# Anks4b, Ankyrin repeat and SAM domain-containing protein 4B in Mus musculus [Q8K3X6]

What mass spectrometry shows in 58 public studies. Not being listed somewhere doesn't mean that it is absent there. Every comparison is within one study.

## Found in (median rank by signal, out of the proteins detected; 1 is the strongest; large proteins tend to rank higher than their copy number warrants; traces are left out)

- intestine | no. 670 of 7600 (3 studies, 580 to 1100)
- kidney tubules | no. 1200 of 6100 (2 studies, 1000 to 1400)
- intestinal crypts | no. 1100 of 4100 (1 study)
- jejunum | no. 1400 of 5400 (3 studies, 1300 to 2200)
- colon epithelial cells | no. 1900 of 6800 (3 studies, 1500 to 2900)
- small intestine | no. 1800 of 6000 (2 studies)
- colonic mucus | no. 900 of 1500 (1 study)
- ileum | no. 1900 of 6100 (1 study)
- colon epithelium (Mus musculus with Citrobacter rodentium) | no. 2200 of 6300 (1 study)
- small intestine epithelium | no. 1800 of 4200 (2 studies, 960 to 2700)
- cecum | no. 1800 of 4200 (1 study)
- Paneth cells (Mus musculus with Salmonella enterica) | no. 2100 of 4600 (1 study)
- intestinal epithelial cells | no. 2700 of 7300 (1 study)
- kidney | no. 2400 of 5800 (19 studies, middle half 2000 to 2700)
- proximal colon | no. 2500 of 5900 (1 study)
- distal colon | no. 2500 of 6000 (1 study)
- Paneth cells | no. 2200 of 4600 (1 study)
- large intestine | no. 3200 of 7300 (1 study)
- glomerulus | no. 3200 of 7200 (2 studies, 2600 to 3700)
- intestinal organoids | no. 2600 of 4600 (3 studies, 1300 to 3000)
- colon | no. 3300 of 7500 (5 studies, 1800 to 3800)
- pancreatic islets | no. 3600 of 8400 (3 studies, 2300 to 5000)
- colon (Mus musculus with Citrobacter rodentium) | no. 3100 of 4700 (1 study)
- liver | no. 3700 of 6600 (5 studies, 2100 to 4900)
- MIN6 cells | no. 5100 of 8300 (1 study)

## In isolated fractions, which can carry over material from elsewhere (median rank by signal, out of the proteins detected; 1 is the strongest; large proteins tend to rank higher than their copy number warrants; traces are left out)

- kidney, nuclear extract | no. 1900 of 7200 (1 study)

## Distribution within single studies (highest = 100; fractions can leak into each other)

- kidney 100, liver 20, brain 12
- small intestine 100, kidney 96, large intestine 53, liver 17

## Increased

- differentiated enterocyte-like state (Wnt inhibition with IWP-2) vs crypt-like state (Wnt stimulation with CHIR99021) — mini-gut organoids grown from mouse Lgr5+ intestinal stem cells in Matrigel — 4x (n=3)
- differentiated (Wnt inhibition, IWP-2) vs crypt-like (Wnt stimulation, CHIR99021) — mini-gut organoids grown in Matrigel from mouse Lgr5+ intestinal stem cells — 3.9x (n=3)
- 4-OHT-induced Cdk8 deletion (Cdk8/19 knockout) vs ethanol vehicle — small intestinal organoids from VillinCreER T2 Cdk8 flox/flox Cdk19 knockout mice — 1.5x (n=3)
- 4 weeks vs 1 week of age — kidney of C57BL/6J mice — 2.1x (n=10)
- advanced NASH (fibrotic) vs normal — liver of mice — 7.7x (n=8)

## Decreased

- wild-type C. rodentium-attached cells (6 dpi) vs uninfected — EpCAM+ colonic epithelial cells sorted from distal colon of C57BL/6 mice — 1.5x (n=3)
- CRM12 C. rodentium-attached cells (6 dpi) vs uninfected — EpCAM+ colonic epithelial cells sorted from distal colon of C57BL/6 mice — 1.8x (n=3)
- unilateral ureteral obstruction vs sham operation — kidney of adult mice — quantified only in Sham (n=5)
- CDAHFD vs regular chow — liver of mice — 2.1x (n=6)
- Tmed6 knockdown vs control — mouse MIN6 pancreatic beta-cells — 1.8x (n=4)
- 24 h 2D culture of primary hepatocytes vs whole liver — primary hepatocytes isolated from liver of adult male C57BL/6NTac mice and 2D-cultured vs liver of adult male C57BL/6NTac mice — 6.3x (n=8)

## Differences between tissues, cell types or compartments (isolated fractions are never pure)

- distal vs proximal colon epithelium — Mus musculus — 2x lower (n=4)
- kidney vs brain — Mus musculus — 4.4x higher (n=2)
- kidney vs brain — Mus musculus — 8.4x higher (n=2)
- kidney vs liver, ZT4 — Mus musculus nuclear extract — 7.8x higher (n=3)
- kidney vs liver, ZT7 — Mus musculus nuclear extract — 9x higher (n=3)
- kidney vs liver, ZT10 — Mus musculus nuclear extract — 4.2x higher (n=3)
- liver vs brain — Mus musculus — 1.7x higher (n=2)